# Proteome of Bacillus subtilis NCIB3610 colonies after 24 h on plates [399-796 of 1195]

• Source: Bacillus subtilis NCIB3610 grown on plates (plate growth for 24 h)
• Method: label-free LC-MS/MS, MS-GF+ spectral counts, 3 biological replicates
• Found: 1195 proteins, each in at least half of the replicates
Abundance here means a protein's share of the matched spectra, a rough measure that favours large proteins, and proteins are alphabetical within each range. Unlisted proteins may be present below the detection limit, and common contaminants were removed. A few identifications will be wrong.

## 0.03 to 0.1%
• acdA, Acyl-CoA dehydrogenase
• adhB, Uncharacterized zinc-type alcohol dehydrogenase-like protein AdhB
• argF, Ornithine carbamoyltransferase
• argG, Argininosuccinate synthase
• atpH, ATP synthase subunit delta
• azoR1, FMN-dependent NADH:quinone oxidoreductase 1
• azr, FMN-dependent NADPH-azoreductase
• bglA, Aryl-phospho-beta-D-glucosidase BglA
• brxB, Bacilliredoxin BrxB
• bslB, Probable biofilm-surface layer protein B
• buk, Probable butyrate kinase
• cccA, Cytochrome c-550
• CCD30593.1
• ccpA, Catabolite control protein A
• cgeC, Protein CgeC
• cinA, Putative competence-damage inducible protein
• clpQ, ATP-dependent protease subunit ClpQ
• coaE, Dephospho-CoA kinase
• comA, Transcriptional regulatory protein ComA
• cotF, Spore coat protein F
• cotSA, Spore coat protein SA
• cotT, Spore coat protein T
• cotW, Spore coat protein W
• coxA, Sporulation cortex protein CoxA
• csgA, Sigma-G-dependent sporulation-specific SASP protein
• ctaD, Cytochrome c oxidase subunit 1
• ctc, General stress protein Ctc
• cutI, Copper-binding protein CutI
• cwlC, Sporulation-specific N-acetylmuramoyl-L-alanine amidase
• cypD, Bifunctional cytochrome P450/NADPH--P450 reductase 1
• degU, Transcriptional regulatory protein DegU
• der, GTPase Der
• egsA, Glycerol-1-phosphate dehydrogenase [NAD(P)+]
• fabG, 3-oxoacyl-[acyl-carrier-protein] reductase FabG
• fabI, Enoyl-[acyl-carrier-protein] reductase [NADH] FabI
• fadF, Probable iron-sulfur-binding oxidoreductase FadF
• fadH, Probable 2,4-dienoyl-CoA reductase [(2E)-enoyl-CoA-producing]
• fmt, Methionyl-tRNA formyltransferase
• folD, Bifunctional protein FolD
• folE, GTP cyclohydrolase 1
• fra, Intracellular iron chaperone frataxin
• fruA, PTS system fructose-specific EIIABC component
• gabT, Probable 4-aminobutyrate aminotransferase
• galK, Galactokinase
• gatC, Glutamyl-tRNA(Gln) amidotransferase subunit C
• gcvH, Glycine cleavage system H protein
• gcvPA, Probable glycine dehydrogenase (decarboxylating) subunit 1
• gcvPB, Probable glycine dehydrogenase (decarboxylating) subunit 2
• gcvT, Aminomethyltransferase
• glcK, Glucokinase
• glgP, Glycogen phosphorylase
• glmU, Bifunctional protein GlmU
• glnQ, Glutamine transport ATP-binding protein GlnQ
• glyQ, Glycine--tRNA ligase alpha subunit
• gmk, Guanylate kinase
• gpr, Germination protease
• grpE, Protein GrpE
• gsaB, Glutamate-1-semialdehyde 2,1-aminomutase 2
• gyrA, DNA gyrase subunit A
• hemE, Uroporphyrinogen decarboxylase
• hisG, ATP phosphoribosyltransferase
• hisI, Histidine biosynthesis bifunctional protein HisIE
• hit, Protein hit
• hmoA, Heme-degrading monooxygenase HmoA
• hom, Homoserine dehydrogenase
• hprK, HPr kinase/phosphorylase
• hslO, 33 kDa chaperonin
• hutI, Imidazolonepropionase
• iolB, 5-deoxy-glucuronate isomerase
• iolD, 3D-(3,5/4)-trihydroxycyclohexane-1,2-dione hydrolase
• leuB, 3-isopropylmalate dehydrogenase
• leuC, 3-isopropylmalate dehydratase large subunit
• liaI, Protein LiaI
• ligA, DNA ligase
• lplJ, Lipoate-protein ligase LplJ
• lysA, Diaminopimelate decarboxylase
• map, Methionine aminopeptidase 1
• mhqA, Putative ring-cleaving dioxygenase MhqA
• mhqD, Putative hydrolase MhqD
• mmgC, Acyl-CoA dehydrogenase
• mpr, Extracellular metalloprotease
• msrA, Peptide methionine sulfoxide reductase MsrA
• murB, UDP-N-acetylenolpyruvoylglucosamine reductase
• murC, UDP-N-acetylmuramate--L-alanine ligase
• murE, UDP-N-acetylmuramoyl-L-alanyl-D-glutamate--2,6-diaminopimelate ligase
• murQ, N-acetylmuramic acid 6-phosphate etherase
• nadK2, NAD kinase 2
• nagZ, Beta-hexosaminidase
• nrnA, Bifunctional oligoribonuclease and PAP phosphatase NrnA
• nrnB, Oligoribonuclease NrnB
• nusA, Transcription termination/antitermination protein NusA
• nusG, Transcription termination/antitermination protein NusG
• oxdC, Oxalate decarboxylase OxdC
• oxdD, Oxalate decarboxylase OxdD
• pdp, Pyrimidine-nucleoside phosphorylase
• pdxK, Pyridoxine kinase
• pheS, Phenylalanine--tRNA ligase alpha subunit
• phoE, Uncharacterized phosphatase PhoE
• phoR, Alkaline phosphatase synthesis sensor protein PhoR
• pksS, Polyketide biosynthesis cytochrome P450 PksS
• pncA, Uncharacterized isochorismatase family protein PncA
• polA, DNA polymerase I
• purB, Adenylosuccinate lyase
• pyrH, Uridylate kinase
• qcrB, Menaquinol:cytochrome c reductase cytochrome b subunit
• qcrC, Menaquinol:cytochrome c reductase cytochrome c subunit
• qoxB, Quinol oxidase subunit 1
• resD, Transcriptional regulatory protein ResD
• ribH, 6,7-dimethyl-8-ribityllumazine synthase
• ridA, 2-iminobutanoate/2-iminopropanoate deaminase
• rlbA, Probable ribosome maturation protein RlbA
• rnjB, Ribonuclease J2
• rocG, Catabolic NAD-specific glutamate dehydrogenase RocG
• rph, Ribonuclease PH
• rplM, Large ribosomal subunit protein uL13
• rplO, Large ribosomal subunit protein uL15
• rplP, Large ribosomal subunit protein uL16
• rplT, Large ribosomal subunit protein bL20
• rplU, Large ribosomal subunit protein bL21
• rpmA, Large ribosomal subunit protein bL27
• rpoE, DNA-directed RNA polymerase subunit delta
• rpsI, Small ribosomal subunit protein uS9
• rpsK, Small ribosomal subunit protein uS11
• rpsL, Small ribosomal subunit protein uS12
• rpsP, Small ribosomal subunit protein bS16
• rpsR, Small ribosomal subunit protein bS18
• rpsT, Small ribosomal subunit protein bS20
• rsbRB, RsbT co-antagonist protein RsbRB
• rsfA, Prespore-specific transcriptional regulator RsfA
• scoB, Probable succinyl-CoA:3-ketoacid coenzyme A transferase subunit B
• sdhB, Succinate dehydrogenase iron-sulfur subunit
• serB, Phosphoserine phosphatase
• sigA, RNA polymerase sigma factor SigA
• speB, Agmatinase
• spo0A, Stage 0 sporulation protein A
• spoIIID, Stage III sporulation protein D
• spoVAD, Stage V sporulation protein AD
• spoVS, Stage V sporulation protein S
• spsA, Spore coat polysaccharide biosynthesis protein SpsA
• ssbA, Single-stranded DNA-binding protein A
• sspD, Small, acid-soluble spore protein D
• sspL, Small, acid-soluble spore protein L
• suhB, Inositol-1-monophosphatase
• tagE, Poly(glycerol-phosphate) alpha-glucosyltransferase
• tdh, L-threonine 3-dehydrogenase
• uxuA, Mannonate dehydratase
• WP_003156467.1, 50S ribosomal protein L23
• WP_003156472.1, 30S ribosomal protein S19
• WP_003156482.1, 50S ribosomal protein L29
• WP_003156486.1, 50S ribosomal protein L24
• WP_003156508.1, translation initiation factor IF-1
• WP_003218316.1, transition state regulator Abh
• WP_003218346.1, septation protein spoVG
• WP_003221952.1, two-component system response regulator
• WP_003222303.1, hypothetical protein
• WP_003222413.1, translation initiation factor IF-3
• WP_003225629.1, cell cycle protein GpsB
• WP_003227944.1, UTP--glucose-1-phosphate uridylyltransferase
• WP_003228034.1, peptide chain release factor 2
• WP_003229583.1, nucleoside-triphosphate diphosphatase
• WP_003229618.1, Lon protease 1
• WP_003231460.1, glutamate synthase
• WP_003232278.1, GTP-binding protein
• WP_003242585.1, NAD(P)-dependent oxidoreductase
• WP_003243237.1, hypothetical protein
• WP_003243372.1, PTS N-acetylglucosamine EIICB component
• WP_003243380.1, hypothetical protein
• WP_003243903.1, RNase adaptor protein RapZ
• WP_003244098.1, NADPH-dependent oxidoreductase
• WP_003244105.1, bacteriophage SPP1 adsorption protein YueB
• WP_003244468.1, hypothetical protein
• WP_003244662.1, dipeptidase
• WP_003245360.1, aspartate phosphatase
• WP_003245371.1, thioredoxin
• WP_003245820.1, deoxyuridine 5'-triphosphate nucleotidohydrolase
• WP_003245947.1, SCO1 protein homolog
• WP_003246210.1, hypothetical protein
• WP_004398654.1, Intracellular exo-alpha-L-arabinofuranosidase 2
• WP_004398708.1, preprotein translocase subunit YajC
• WP_004398740.1, arginine transport ATP-binding protein ArtM
• WP_004398797.1, rhamnogalacturonyl hydrolase
• WP_004399564.1, N-acetyltransferase
• WP_009966988.1, acetylornithine aminotransferase
• WP_009967299.1, polyketide synthase
• WP_009968092.1, hypothetical protein
• WP_009968093.1, hypothetical protein
• WP_009968806.1, hypothetical protein
• WP_009968918.1, aminotransferase A
• WP_009969074.1, hypothetical protein
• WP_041952548.1, spermidine synthase
• yaaK, Nucleoid-associated protein YaaK
• ybbF, Putative PTS system EIIBC component YbbF
• yceD, General stress protein 16U
• ycnE, Putative monooxygenase YcnE
• ydaF, Putative ribosomal N-acetyltransferase YdaF
• ydbP, Thioredoxin-like protein YdbP
• yesO, Putative ABC transporter substrate-binding protein YesO
• yesR, Unsaturated rhamnogalacturonyl hydrolase YesR
• yfmM, Uncharacterized ABC transporter ATP-binding protein YfmM
• yfmT, Benzaldehyde dehydrogenase YfmT
• yfnH, Probable glucose-1-phosphate cytidylyltransferase
• ygaF, Peroxiredoxin Bcp
• ygxA, Uncharacterized protein YgxA
• yhaX, Stress response protein YhaX
• yhcB, Uncharacterized protein YhcB
• yhcX, Probable hydrolase YhcX
• yhfF, Uncharacterized protein YhfF
• yhxC, Uncharacterized oxidoreductase YhxC
• yisK, Oxaloacetate tautomerase YisK
• yjdA, Uncharacterized oxidoreductase YjdA
• ykuJ, Uncharacterized protein YkuJ
• ykuS, UPF0180 protein YkuS
• ykwC, Uncharacterized oxidoreductase YkwC
• yloB, Calcium-transporting ATPase
• yodC, Putative NAD(P)H nitroreductase YodC
• yodS, Probable coenzyme A transferase subunit alpha
• yorD, SPbeta prophage-derived stress response protein SCP1
• ypeB, Sporulation protein YpeB
• ypgR, Uncharacterized protein YpgR
• yqcF, Immunity protein YqcF
• yqeY, Uncharacterized protein YqeY
• yqfO, GTP cyclohydrolase 1 type 2 homolog
• yqhY, Uncharacterized protein YqhY
• yqiG, Probable NADH-dependent flavin oxidoreductase YqiG
• yrdA, Uncharacterized protein YrdA
• ytcA, Putative UDP-glucose 6-dehydrogenase YtcA
• ytdA, Putative UTP--glucose-1-phosphate uridylyltransferase
• ytiB, Putative carbonic anhydrase YtiB
• ytkA, Uncharacterized protein YtkA
• ytlC, Uncharacterized ABC transporter ATP-binding protein YtlC
• ytpR, Putative tRNA-binding protein YtpR
• ytxO, Uncharacterized protein YtxO
• yugI, General stress protein 13
• yunC, Uncharacterized protein YunC
• yurS, Uncharacterized protein YurS
• yusG, Uncharacterized protein YusG
• yusN, Uncharacterized protein YusN
• yvaG, Uncharacterized oxidoreductase YvaG
• yvcA, Putative lipoprotein YvcA
• yvdP, Uncharacterized FAD-linked oxidoreductase YvdP
• yvyD, Ribosome hibernation promotion factor
• ywhB, 2-hydroxymuconate tautomerase
• ywhK, Protein YwhK
• ywoC, Uncharacterized isochorismatase family protein YwoC
• ywrJ, Uncharacterized protein YwrJ
• yxjF, Uncharacterized oxidoreductase YxjF
• zur, Zinc-specific metallo-regulatory protein

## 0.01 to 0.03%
• AGQ21275.1, unknown (plasmid)
• aldY, Putative aldehyde dehydrogenase AldY
• ansA, L-asparaginase 1
• appF, Oligopeptide transport ATP-binding protein AppF
• aprE, Subtilisin E
• argH, Argininosuccinate lyase
• aroB, 3-dehydroquinate synthase
• aroE, Shikimate dehydrogenase (NADP(+))
• bacB, H2HPP isomerase
• brxC, Monothiol bacilliredoxin BrxC
• cdd, Cytidine deaminase
• comB, Probable 2-phosphosulfolactate phosphatase
• cotJC, Protein CotJC
• cotX, Spore coat protein X
• csaA, Probable chaperone CsaA
• cspC, Cold shock protein CspC
• ctaE, Cytochrome c oxidase subunit 3
• ctpA, Carboxy-terminal processing protease CtpA
• dacA, D-alanyl-D-alanine carboxypeptidase DacA
• disA, DNA integrity scanning protein DisA
• ftsZ, Cell division protein FtsZ
• gapB, Glyceraldehyde-3-phosphate dehydrogenase 2
• gerD, Spore germination protein GerD
• glpX, Fructose-1,6-bisphosphatase class 2
• gpsA, Glycerol-3-phosphate dehydrogenase [NAD(P)+]
• gyrB, DNA gyrase subunit B
• hemL, Glutamate-1-semialdehyde 2,1-aminomutase
• hisA, 1-(5-phosphoribosyl)-5-[(5-phosphoribosylamino)methylideneamino] imidazole-4-carboxamide isomerase
• hisB, Imidazoleglycerol-phosphate dehydratase
• hisC, Histidinol-phosphate aminotransferase
• hisD, Histidinol dehydrogenase
• hisS, Histidine--tRNA ligase
• hisZ, ATP phosphoribosyltransferase regulatory subunit
• hmoB, Heme-degrading monooxygenase HmoB
• hutG, Formimidoylglutamase
• iolA, Malonate-semialdehyde dehydrogenase
• iolC, 5-dehydro-2-deoxygluconokinase
• iolU, scyllo-inositol 2-dehydrogenase (NADP(+)) IolU
• kduD, 2-dehydro-3-deoxy-D-gluconate 5-dehydrogenase
• ktrC, Ktr system potassium uptake protein C
• leuD, 3-isopropylmalate dehydratase small subunit
• licA, Lichenan-specific phosphotransferase enzyme IIA component
• licB, Lichenan-specific phosphotransferase enzyme IIB component
• malP, PTS system maltose-specific EIICB component
• mccA, O-acetylserine dependent cystathionine beta-synthase
• mreB, Cell shape-determining protein MreB
• mtnD, Acireductone dioxygenase
• mtnN, 5'-methylthioadenosine/S-adenosylhomocysteine nucleosidase
• murD, UDP-N-acetylmuramoylalanine--D-glutamate ligase
• nagA, N-acetylglucosamine-6-phosphate deacetylase
• nagB, Glucosamine-6-phosphate deaminase 1
• nrdE, Ribonucleoside-diphosphate reductase subunit alpha
• ohrB, Organic hydroperoxide resistance protein OhrB
• oppB, Oligopeptide transport system permease protein OppB
• pbpC, Penicillin-binding protein 3
• pcp, Pyrrolidone-carboxylate peptidase
• pfkA, ATP-dependent 6-phosphofructokinase
• plsX, Phosphate acyltransferase
• ppaX, Pyrophosphatase PpaX
• purA, Adenylosuccinate synthetase
• resC, Cytochrome c biogenesis protein ResC
• rplI, Large ribosomal subunit protein bL9
• rplN, Large ribosomal subunit protein uL14
• rpoZ, DNA-directed RNA polymerase subunit omega
• rsfS, Ribosomal silencing factor RsfS
• secDF, Protein translocase subunit SecDF
• serC, Phosphoserine aminotransferase
• sleB, Spore cortex-lytic enzyme
• splB, Spore photoproduct lyase
• spoIIAA, Anti-sigma F factor antagonist
• sspG, Small, acid-soluble spore protein G
• sunI, Sublancin immunity protein SunI
• tagU, Polyisoprenyl-teichoic acid--peptidoglycan teichoic acid transferase TagU
• tatAy, Sec-independent protein translocase protein TatAy
• tcyA, L-cystine-binding protein TcyA
• tgl, Protein-glutamine gamma-glutamyltransferase
• tgt, Queuine tRNA-ribosyltransferase
• WP_003151955.1, hypothetical protein
• WP_003231379.1, phosphoenolpyruvate synthase
• WP_003231821.1, malonyl CoA-ACP transacylase
• WP_003231920.1, RIP metalloprotease RseP
• WP_003232372.1, molybdopterin molybdenumtransferase
• WP_003234685.1, L-lactate dehydrogenase
• WP_003243321.1, rhamnogalacturonan acetylesterase
• WP_003243739.1, hypothetical protein
• WP_003244063.1, N-acetyltransferase
• WP_003244253.1, mannose-6-phosphate isomerase
• WP_003244728.1, transition state regulator Abh
• WP_003244926.1, oxidoreductase
• WP_003245188.1, amidase
• WP_003245576.1, hypothetical protein
• WP_003245824.1, transporter
• WP_003246650.1, tartrate dehydrogenase
• WP_004398986.1, hydroxymethylbilane synthase
• WP_004399052.1, HDIG domain-containing protein
• WP_009967166.1, CBS domain-containing protein
• WP_009967247.1, chemotaxis protein CheA
• WP_009967358.1, non-ribosomal peptide synthetase
• WP_009967609.1, chorismate synthase
• WP_009967686.1, dihydrolipoyl dehydrogenase
• WP_009968948.1, translocation-enhancing protein TepA
• WP_009968968.1, N-acetyltransferase
• WP_032677459.1, alkaline phosphatase
• ycbJ, Uncharacterized protein YcbJ
• ycsN, Uncharacterized oxidoreductase YcsN
• yczJ, Uncharacterized protein YczJ
• ydaG, General stress protein 26
• yddK, Uncharacterized protein YddK
• ydjP, AB hydrolase superfamily protein YdjP
• yerA, Putative adenine deaminase YerA
• yfhD, Uncharacterized protein YfhD
• yfhS, Uncharacterized protein YfhS
• yfkK, UPF0435 protein YfkK
• yfkO, Putative NAD(P)H nitroreductase YfkO
• yhdN, Aldo-keto reductase YhdN
• yhdR, Putative aspartate aminotransferase YhdR
• yhfI, Probable metallo-hydrolase YhfI
• yhfP, Putative quinone oxidoreductase YhfP
• yitK, Nucleotide-binding protein BSU11020
• yitU, 5-amino-6-(5-phospho-D-ribitylamino)uracil phosphatase YitU
• yjbC, Putative acetyltransferase YjbC
• yjcQ, Uncharacterized protein YjcQ
• yjlC, Uncharacterized protein YjlC
• yknW, Membrane protein YknW
• yknX, Putative efflux system component YknX
• yktA, UPF0223 protein YktA
• ylxM, UPF0122 protein YlxM
• ymaG, Uncharacterized protein YmaG
• yndB, Uncharacterized protein YndB
• yocH, Cell wall-binding protein YocH
• yodN, Uncharacterized protein YodN
• yoxD, Uncharacterized oxidoreductase YoxD
• yozQ, Uncharacterized protein YozQ
• yqaP, Uncharacterized protein YqaP
• yrkL, Uncharacterized NAD(P)H oxidoreductase YrkL
• ysnB, Probable metallophosphoesterase YsnB
• ytcJ, Putative amidohydrolase YtcJ
• ytmB, Uncharacterized protein YtmB
• ytoQ, Uncharacterized protein YtoQ
• ytpP, Thioredoxin-like protein YtpP
• ytzL, Uncharacterized protein YtzL
• yuxO, Putative esterase ComA2
• yvdT, Uncharacterized HTH-type transcriptional regulator YvdT
• yvrD, Uncharacterized oxidoreductase YvrD
• yvrE, Putative sugar lactone lactonase YvrE
• ywtE, 5-amino-6-(5-phospho-D-ribitylamino)uracil phosphatase YwtE
• yxbA, Uncharacterized protein YxbA
• yxeI, Penicillin V acylase
• yyaL, Uncharacterized protein YyaL
• yycN, Uncharacterized N-acetyltransferase YycN
• yydB, Uncharacterized metallophosphoesterase-like protein YydB